**Ribosomal protein (RPL10A), Chlorocebus sabaeus [A0A0D9RC78]**

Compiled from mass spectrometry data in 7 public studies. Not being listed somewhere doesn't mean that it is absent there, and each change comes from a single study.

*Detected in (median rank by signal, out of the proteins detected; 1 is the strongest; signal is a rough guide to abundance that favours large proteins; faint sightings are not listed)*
- COS-7 cells; #240 of 7900 (1 study)
- Vero E6 cells (Chlorocebus sabaeus with Severe acute respiratory syndrome coronavirus 2); #180 of 2900 (6 studies, 72 to 790)
- Vero E6 cells; #890 of 5100 (2 studies, 68 to 1700)